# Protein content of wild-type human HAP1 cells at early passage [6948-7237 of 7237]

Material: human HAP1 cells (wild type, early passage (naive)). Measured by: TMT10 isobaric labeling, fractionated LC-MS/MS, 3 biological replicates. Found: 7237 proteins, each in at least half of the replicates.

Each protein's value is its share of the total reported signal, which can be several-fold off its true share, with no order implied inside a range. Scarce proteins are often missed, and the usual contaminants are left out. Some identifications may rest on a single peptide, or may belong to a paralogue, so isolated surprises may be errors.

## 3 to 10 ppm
gene	protein name
ACVR2A	Activin receptor type-2A
AGFG2	Arf-GAP domain and FG repeat-containing protein 2
ALX1	ALX homeobox protein 1
ARHGAP39	Rho GTPase-activating protein 39
ARHGEF3	Rho guanine nucleotide exchange factor 3
ATP7B	Copper-transporting ATPase 2
B4GALT4	Beta-1,4-galactosyltransferase 4
BACH1	Transcription regulator protein BACH1
BBS7	BBSome complex member BBS7
BCL11A	BCL11 transcription factor A
BCL2	Apoptosis regulator Bcl-2
C19orf12	Protein C19orf12
C7orf25	UPF0415 protein C7orf25
CACFD1	Calcium channel flower homolog
CAMKV	CaM kinase-like vesicle-associated protein
CBARP	Voltage-dependent calcium channel beta subunit-associated regulatory protein
CCDC53	WASH complex subunit CCDC53
CCDC92	Coiled-coil domain-containing protein 92
CCM2	Cerebral cavernous malformations 2 protein
CELSR2	Cadherin EGF LAG seven-pass G-type receptor 2
CLEC16A	Protein CLEC16A
CSTF2	Cleavage stimulation factor subunit 2
CXCL16	C-X-C motif chemokine 16
CYP27C1	Cytochrome P450 27C1
DALRD3	DALR anticodon-binding domain-containing protein 3
DCBLD2	Discoidin, CUB and LCCL domain-containing protein 2
DCTPP1	dCTP pyrophosphatase 1
DET1	DET1 homolog
DNMT3B	DNA (cytosine-5)-methyltransferase 3B
DPH7	Diphthine methyltransferase
E2F5	Transcription factor E2F5
EEPD1	Endonuclease/exonuclease/phosphatase family domain-containing protein 1
ENTPD4	Ectonucleoside triphosphate diphosphohydrolase 4
F13A1	Coagulation factor XIII A chain
F2RL1	Proteinase-activated receptor 2
FA2H	Fatty acid 2-hydroxylase
FAM234B	Protein FAM234B
FAM8A1	Protein FAM8A1
FAT1	Protocadherin Fat 1
FHIT	Bis(5'-adenosyl)-triphosphatase
FLYWCH1	FLYWCH-type zinc finger-containing protein 1
FRMD6	FERM domain-containing protein 6
FYN	Tyrosine-protein kinase Fyn
FZD2	Frizzled-2
GARRE1	Granule associated Rac and RHOG effector protein 1
GID4	Glucose-induced degradation protein 4 homolog
GNB5	Guanine nucleotide-binding protein subunit beta-5
GTF2IRD1	General transcription factor II-I repeat domain-containing protein 1
GUCD1	Protein GUCD1
HSP90AB4P	Putative heat shock protein HSP 90-beta 4
HUS1	Checkpoint protein HUS1
IRF5	Interferon regulatory factor 5
IRS2	Insulin receptor substrate 2
KDELR3	ER lumen protein-retaining receptor 3
KIAA0753	Protein moonraker
KPTN	Kaptin
L1CAM	Neural cell adhesion molecule L1
LEF1	Lymphoid enhancer-binding factor 1
LGALS3	Galectin-3
LHX2	LIM/homeobox protein Lhx2
LINGO1	Leucine-rich repeat and immunoglobulin-like domain-containing nogo receptor-interacting protein 1
LRRC8B	Volume-regulated anion channel subunit LRRC8B
MAD2L1BP	MAD2L1-binding protein
MAN2A2	Alpha-mannosidase
MAPK6	Mitogen-activated protein kinase 6
MARCKSL1	MARCKS-related protein
MAST3	Microtubule-associated serine/threonine-protein kinase 3
MEGF8	Multiple epidermal growth factor-like domains protein 8
METTL2A	tRNA N(3)-cytidine methyltransferase METTL2A
MMADHC	Methylmalonic aciduria and homocystinuria type D protein, mitochondrial
MPND	MPN domain-containing protein
MRPL41	Large ribosomal subunit protein mL41
NAALAD2	N-acetylated-alpha-linked acidic dipeptidase 2
NAT1	Arylamine N-acetyltransferase 1
NDEL1	Nuclear distribution protein nudE-like 1
NDST1	Bifunctional heparan sulfate N-deacetylase/N-sulfotransferase 1
NDUFB1	NADH dehydrogenase [ubiquinone] 1 beta subcomplex subunit 1
NDUFC1	NADH dehydrogenase [ubiquinone] 1 subunit C1, mitochondrial
NET1	Neuroepithelial cell-transforming gene 1 protein
NFATC2	Nuclear factor of activated T-cells, cytoplasmic 2
NHS	Nance-Horan syndrome protein
NOMO1	Nodal modulator 1
NR1D1	Nuclear receptor subfamily 1 group D member 1
NR2F2	COUP transcription factor 2
NRP1	Neuropilin-1
NTAN1	Protein N-terminal asparagine amidohydrolase
OVCA2	Esterase OVCA2
P2RX4	P2X purinoceptor 4
PABIR2	Protein FAM122B
PACC1	Proton-activated chloride channel
PAQR3	Progestin and adipoQ receptor family member 3
PAX2	Paired box protein Pax-2
PEDS1-UBE2V1	HCG2044781
PET117	Protein PET117 homolog, mitochondrial
PLLP	Plasmolipin
PMS2P11	Putative postmeiotic segregation increased 2-like protein 11
PNCK	Calcium/calmodulin-dependent protein kinase type 1B
POLI	DNA polymerase iota
PPP1R12B	Protein phosphatase 1 regulatory subunit 12B
PPP1R3D	Protein phosphatase 1 regulatory subunit 3D
PRAME	Melanoma antigen preferentially-expressed in tumors
PTRHD1	Putative peptidyl-tRNA hydrolase PTRHD1
PYGO2	Pygopus homolog 2
RAB3IP	Rab-3A-interacting protein
RAP1GAP	Rap1 GTPase-activating protein 1
RAP2C	Ras-related protein Rap-2c
RBBP9	Putative hydrolase RBBP9
RBL1	Retinoblastoma-like protein 1
RBM4B	RNA-binding protein 4B
RBMS2	RNA-binding motif, single-stranded-interacting protein 2
RELL1	RELT-like protein 1
RMI2	RecQ-mediated genome instability protein 2
RXRA	Retinoic acid receptor RXR-alpha
SESN1	Sestrin-1
SFT2D2	Vesicle transport protein SFT2B
SGK3	Serine/threonine-protein kinase Sgk3
SLC20A1	Sodium-dependent phosphate transporter 1
SLC30A1	Proton-coupled zinc antiporter SLC30A1
SLC35A5	Probable UDP-sugar transporter protein SLC35A5
SLC35B1	Solute carrier family 35 member B1
SOCS6	Suppressor of cytokine signaling 6
SPIN3	Spindlin-3
SREBF2	Sterol regulatory element-binding protein 2
STK17B	Serine/threonine-protein kinase 17B
SUV39H2	Histone-lysine N-methyltransferase SUV39H2
TAF4B	Transcription initiation factor TFIID subunit 4B
TBC1D16	TBC1 domain family member 16
TGDS	dTDP-D-glucose 4,6-dehydratase
TMEM222	Chromosome 1 open reading frame 160, isoform CRA_e
TMEM35B	Transmembrane protein 35B
TMEM39B	Transmembrane protein 39B
TMEM55A	Type 2 phosphatidylinositol 4,5-bisphosphate 4-phosphatase
TMOD1	Tropomodulin-1
TNFRSF10B	Tumor necrosis factor receptor superfamily member 10B
TOMM22	Mitochondrial import receptor subunit TOM22 homolog
TP73	Cellular tumor antigen p53
TTYH2	Protein tweety homolog
UBE2F	NEDD8-conjugating enzyme UBE2F
UST	Uronyl 2-sulfotransferase
ZDHHC18	Palmitoyltransferase ZDHHC18
ZFPL1	Zinc finger protein-like 1
ZHX3	Zinc fingers and homeoboxes protein 3
ZNF358	Zinc finger protein 358
ZNF614	Zinc finger protein 614
ZNF770	Zinc finger protein 770
ZSWIM8	Zinc finger SWIM domain-containing protein 8

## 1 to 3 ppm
gene	protein
A0A087WVE9	Aryl hydrocarbon receptor nuclear translocator 2
ABHD5	1-acylglycerol-3-phosphate O-acyltransferase ABHD5
ADAT1	tRNA-specific adenosine deaminase 1
AGGF1	Angiogenic factor with G patch and FHA domains 1
ANKDD1A	Ankyrin repeat and death domain-containing protein 1A
ARL13B	ADP-ribosylation factor-like protein 13B
ARSB	Arylsulfatase B
ATG14	Beclin 1-associated autophagy-related key regulator
ATP5MF	ATP synthase F(0) complex subunit f, mitochondrial
BAD	Bcl2-associated agonist of cell death
BCAP29	B-cell receptor-associated protein 29
BDP1	Transcription factor TFIIIB component B'' homolog
C16ORF13	UPF0585 protein C16orf13
C16ORF72	UPF0472 protein C16orf72
C1ORF137	Putative uncharacterized protein C1orf137
CDAN1	Codanin-1
CDC26	Anaphase-promoting complex subunit CDC26
CDC37L1	Hsp90 co-chaperone Cdc37-like 1
CELSR1	Cadherin EGF LAG seven-pass G-type receptor 1
CHST10	Carbohydrate sulfotransferase 10
CLCN6	H(+)/Cl(-) exchange transporter 6
CLMN	Calmin
CLOCK	Circadian locomoter output cycles protein kaput
CLTCL1	Clathrin heavy chain 2
CMTM6	CKLF-like MARVEL transmembrane domain-containing protein 6
CNTROB	Centrobin
COL18A1	Collagen alpha-1(XVIII) chain
COMTD1	Catechol O-methyltransferase domain-containing protein 1
CPE	Carboxypeptidase E
CRTC1	CREB-regulated transcription coactivator 1
CYSTM1	Cysteine-rich and transmembrane domain-containing protein 1
DAB2	Disabled homolog 2
DBP	D site-binding protein
DCBLD1	Discoidin, CUB and LCCL domain-containing protein 1
DPM3	Dolichol-phosphate mannosyltransferase subunit 3
DSCR3	Down syndrome critical region protein 3
DYNLT3	Dynein light chain Tctex-type 3
ECE2	Endothelin-converting enzyme 2
ENKD1	Enkurin domain-containing protein 1
ENTPD6	Ectonucleoside triphosphate diphosphohydrolase 6
EPDR1	Mammalian ependymin-related protein 1
ETV6	Transcription factor ETV6
F2R	Proteinase-activated receptor 1
FAN1	Fanconi-associated nuclease 1
FANCC	Fanconi anemia group C protein
FOXD3	Forkhead box protein D3
FZR1	Fizzy-related protein homolog
GPANK1	G patch domain and ankyrin repeat-containing protein 1
GPR157	G-protein coupled receptor 157
GPR180	Integral membrane protein GPR180
HDAC10	Histone deacetylase 10
IQCE	IQ domain-containing protein E
ITGB1BP1	Integrin beta 1 binding protein 1, isoform CRA_g
ITGB4	Integrin beta-4
ITPR1	Inositol 1,4,5-trisphosphate-gated calcium channel ITPR1
JARID2	Protein Jumonji
JCAD	Junctional cadherin 5-associated protein
KCNAB2	Voltage-gated potassium channel subunit beta-2
KIR2DS5	Killer cell immunoglobulin-like receptor 2DS5
KMT5B	Histone-lysine N-methyltransferase KMT5B
LIFR	Leukemia inhibitory factor receptor
LPIN2	Phosphatidate phosphatase LPIN2
MELTF	Melanotransferrin
MFSD14B	Hippocampus abundant transcript-like protein 1
MICAL2	[F-actin]-monooxygenase MICAL2
MINDY3	Ubiquitin carboxyl-terminal hydrolase MINDY-3
MNX1	Motor neuron and pancreas homeobox protein 1
MSANTD4	Myb/SANT-like DNA-binding domain-containing protein 4
NBDY	Negative regulator of P-body association
NGEF	Ephexin-1
NIPA2	Magnesium transporter NIPA2
NIPAL3	NIPA-like protein 3
NUDT18	8-oxo-dGDP phosphatase NUDT18
PAFAH2	Platelet-activating factor acetylhydrolase 2, cytoplasmic
PCYT1B	Choline-phosphate cytidylyltransferase B
PEX11G	Peroxisomal membrane protein 11C
PGPEP1	Pyroglutamyl-peptidase 1
PHACTR2	Phosphatase and actin regulator
PHYKPL	5-phosphohydroxy-L-lysine phospho-lyase
PITPNM1	Membrane-associated phosphatidylinositol transfer protein 1
PLP2	Proteolipid protein 2
POLM	DNA-directed DNA/RNA polymerase mu
PPP1R15B	Protein phosphatase 1 regulatory subunit 15B
PPP2CB	Serine/threonine-protein phosphatase 2A catalytic subunit beta isoform
PRELID3B	PRELI domain containing protein 3B
PTGER3	Prostaglandin E2 receptor EP3 subtype
RAD9A	Cell cycle checkpoint control protein RAD9A
RBM23	Probable RNA-binding protein 23
RIMOC1	RAB7A-interacting MON1-CCZ1 complex subunit 1
RNF25	E3 ubiquitin-protein ligase RNF25
RNFT2	E3 ubiquitin-protein ligase RNFT2
RNPEPL1	Aminopeptidase RNPEPL1
RUSC2	AP-4 complex accessory subunit RUSC2
SHB	SH2 domain-containing adapter protein B
SHROOM1	Protein Shroom1
SLC1A3	Excitatory amino acid transporter 1
SLC35F1	Solute carrier family 35 member F1
SLC39A1	Zinc transporter ZIP1
SLC39A9	Zinc transporter ZIP9
SLF2	SMC5-SMC6 complex localization factor protein 2
SOBP	Sine oculis-binding protein homolog
SOWAHC	Ankyrin repeat domain-containing protein SOWAHC
SSH2	Protein phosphatase Slingshot homolog 2
ST3GAL1	CMP-N-acetylneuraminate-beta-galactosamide-alpha-2,3-sialyltransferase 1
STN1	CST complex subunit STN1
STX1B	Syntaxin-1B
SUMF1	Sulfatase-modifying factor 1
TAF10	Transcription initiation factor TFIID subunit 10
TBC1D9	TBC1 domain family member 9
TCHP	Trichoplein keratin filament-binding protein
THNSL2	Threonine synthase-like 2
TIGD1	Tigger transposable element-derived protein 1
TJP3	Tight junction protein ZO-3
TMEM106C	Transmembrane protein 106C
TMEM179B	Transmembrane protein 179B
TMEM260	Protein O-mannosyl-transferase TMEM260
TMEM94	Transmembrane protein 94
TPRG1L	Tumor protein p63-regulated gene 1-like protein
TUBA1B	Tubulin alpha-1B chain
TUBA8	Tubulin alpha-8 chain
TXN2	Thioredoxin, mitochondrial
UBE2V1	Ubiquitin-conjugating enzyme E2 variant 1
UVSSA	UV-stimulated scaffold protein A
WDR53	WD repeat-containing protein 53
ZBTB3	Zinc finger and BTB domain-containing protein 3
ZBTB43	Zinc finger and BTB domain-containing protein 43
ZC3H10	Zinc finger CCCH domain-containing protein 10
ZDBF2	DBF4-type zinc finger-containing protein 2
ZMAT3	Zinc finger matrin-type protein 3
ZNF268	Zinc finger protein 268
ZNF518A	Zinc finger protein 518A
ZNF594	Zinc finger protein 594

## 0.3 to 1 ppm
gene	protein name
APBB2	Amyloid beta (A4) protein-binding, family B, member 2 (Fe65-like), isoform CRA_c
CASKIN1	Caskin-1
COL27A1	Collagen alpha-1(XXVII) chain
CPEB1	Cytoplasmic polyadenylation element binding protein 1, isoform CRA_c
CRY2	Cryptochrome-2
CYB5D2	Neuferricin
MARK4	MAP/microtubule affinity-regulating kinase 4
PRKCE	Protein kinase C epsilon type
RCAN3	Calcipressin-3
SGMS2	Phosphatidylcholine:ceramide cholinephosphotransferase 2
XK	Endoplasmic reticulum membrane adapter protein XK
ZBTB20	Zinc finger and BTB domain-containing protein 20